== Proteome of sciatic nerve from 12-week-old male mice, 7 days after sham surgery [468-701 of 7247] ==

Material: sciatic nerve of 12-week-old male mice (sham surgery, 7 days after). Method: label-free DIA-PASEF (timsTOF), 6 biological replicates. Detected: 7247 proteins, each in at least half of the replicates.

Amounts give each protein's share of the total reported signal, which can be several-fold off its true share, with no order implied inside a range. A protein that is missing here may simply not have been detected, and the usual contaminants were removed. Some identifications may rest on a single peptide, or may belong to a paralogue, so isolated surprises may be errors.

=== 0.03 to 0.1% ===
gene,accession
Actr1a/Actr1b,P61164
Adh5,P28474
Ak3,Q9WTP7
Akap12,Q9WTQ5
Arf5,P84084
Arpc4,P59999
Arpc5,Q9CPW4
Atp1b3,P97370
Atp5f1e,P56382
Atp6v1a,P50516
Atp6v1b1/Atp6v1b2,Q91YH6
Atxn10,P28658
Bcap31,Q61335
Blvrb,Q923D2
Calu,O35887
Capn2,O08529
Capza1/Capza2,P47753
Cat,P24270
Cfd,P03953
Ckap4,Q8BMK4
Cmpk1,Q9DBP5
Cntf,P51642
Col18a1,P39061
Col4a3,Q9QZS0
Col5a2,Q3U962
Coro1a,O89053
Crip2,Q9DCT8
Dctn2,Q99KJ8
Dlat,Q8BMF4
Dld,O08749
Dnm1/Dnm2/Dnm3,P39053
Dpysl5,Q9EQF6
Dstn,Q9R0P5
Dync1h1,Q9JHU4
Eef1b,O70251
Ehd4,Q9EQP2
Eif5a/Eif5a2,P63242
Fbln5,Q9WVH9
Fh,P97807
Fkbp2,P45878
Fmod,P50608
Fus,P56959
Gars1,Q9CZD3
Gjc3,Q921C1
Gnai3,Q9DC51
Gnaq,P21279
H2az1/H2az2,P0C0S6
Hadh,Q61425
Hadhb,Q99JY0
Hk1/Hkdc1,P17710
Hnrnpd,Q60668
Hnrnpl,Q8R081
Hpca/Hpcal1,P84075
Hprt1,P00493
Hras/Kras/Nras,Q61411
Hrg,Q9ESB3
Immt,Q8CAQ8
Kpnb1,P70168
Kras/Nras,P32883
Lamp1,P11438
Lima1,Q9ERG0
Lmnb1/Lmnb2,P14733
Mapk1/Mapk3,P63085
Mtpn,P62774
Ncl,P09405
Ndufs7,Q9DC70
Nedd4,P46935
Ola1,Q9CZ30
Ostf1,Q62422
Otub1,Q7TQI3
Pafah1b1,P63005
Pcmt1,P23506
Pdia4,P08003
Pgm1,Q9D0F9
Phgdh,Q61753
Pitpna,P53810
Pnp,P23492
Psma1,Q9R1P4
Psma7/Psma8,Q9Z2U0
Psmd1,Q3TXS7
Ptbp1,P17225
Pygm,Q9WUB3
Rab5c,P35278
Rnh1,Q91VI7
Rpl12,P35979
Rpl17,Q9CPR4
Rpl27a,P14115
Rpl6,P47911
Rpl7a,P12970
Rpl9,P51410
Rpn1,Q91YQ5
Rps15a,P62245
Rps16,P14131
Rps19,Q9CZX8
Rps20,P60867
Rps28,P62858
Rps7,P62082
Rras/Rras2,P10833
Rufy3,Q9D394
Sar1a/Sar1b,P36536
Septin8,Q8CHH9
Serpinf2,Q61247
Sfxn3,Q91V61
Sh3bgrl,Q9JJU8
Slc2a1,P17809
Snx1,Q9WV80
Snx17,Q8BVL3
Sod2,P09671
Sptb,P15508
Stx1b,P61264
Stxbp1,O08599
Susd2,Q9DBX3
Tmsb4x,P20065
Tns1/Tns2/Tns3,E9Q0S6
Tpm2,P58774
Txndc5,Q91W90
Uba6,Q8C7R4
Ube2l3,P68037
Ube2v1/Ube2v2,Q9CZY3
Usp5,P56399
Vsnl1,P62761
Ybx1,P62960

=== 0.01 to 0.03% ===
symbol,accession
Abcb9,Q9JJ59
Acadl,P51174
Actr2,P61161
Acyp2,P56375
Ak1,Q9R0Y5
Aldh9a1,Q9JLJ2
Anp32a,O35381
Anxa7,Q07076
Ap2s1,P62743
Apoa4,P06728
Aqp1,Q02013
Arpc2,Q9CVB6
Atp5f1c,Q91VR2
Atp5po,Q9DB20
Atp6v1b2,P62814
Blmh,Q8R016
Cavin3,Q91VJ2
Cct4,P80315
Cct5,P80316
Cct6a,P80317
Cct8,P42932
Cd34,Q64314
Cldn19,Q9ET38
Cntnap1,O54991
Col6a5,A6H584
Copb2,O55029
Cox6c,Q9CPQ1
Cpa3,P15089
Cpne6,Q9Z140
Crip1,P63254
Cyb5b,Q9CQX2
Ddt,O35215
Dmd/Drp2,P11531
Eif1a/Eif1ax,Q60872
Esd,Q9R0P3
Fabp3,P11404
Gnas,Gnas
Gosr2,O35166
H2-Q10/H2-Q8,P01898
Hadha,Q8BMS1
Hbb-y,P02104
Hnrnpab,Q99020
Hnrnph1/Hnrnph2,O35737
Hnrnpm,Q9D0E1
Hspa4,Q61316
Hspa9,P38647
Ilk,O55222
Iqgap1,Q9JKF1
Isg15,Q64339
Lgmn,O89017
Lrrc59,Q922Q8
Map6,Q7TSJ2
Mif,P34884
Nap1l1,P28656
Ndufa4,Q62425
Ndufa8,Q9DCJ5
Nsf,P46460
Nudt3,Q9JI46
Nutf2,P61971
Ogdh,Q60597
Oxct1,Q9D0K2
Paics,Q9DCL9
Pdha1,P35486
Pea15,Q62048
Pfkp,Q9WUA3
Phb1,P67778
Phb2,O35129
Plekha4,Q8VC98
Plin3,Q9DBG5
Plp2,Q9R1Q7
Ppa1,Q9D819
Prdx3,P20108
Prdx4,O08807
Prg2,Q61878
Psap,Q61207
Psma5,Q9Z2U1
Psmb4,P99026
Psmb6,Q60692
Pura,P42669
Rab10,P61027
Rab14,Q91V41
Ranbp1,P34022
Rbm3,O89086
Rpl11,Q9CXW4
Rpl15,Q9CZM2
Rpl28,P41105
Rpl3,P27659
Rpl34,Q9D1R9
Rpl35a,O55142
Rplp1,P47955
Rpn2,Q9DBG6
Rps5,P97461
Rrbp1,Q99PL5
Rsu1,Q01730
Rtcb,Q99LF4
S100a11,P50543
Sars1,P26638
Scrn1,Q9CZC8
Septin9,Q80UG5
Serpinb1a,Q9D154
Slc44a1,Q6X893
Slc44a2,Q8BY89
Snx6,Q6P8X1
Sparc,P07214
Stk38,Q91VJ4
Synm,Q70IV5
Tax1bp3,Q9DBG9
Tcp1,P11983
Tecr,Q9CY27
Tmem43,Q9DBS1
Tufm,Q8BFR5
Ube2d2/Ube2d2b/Ube2d3,P62838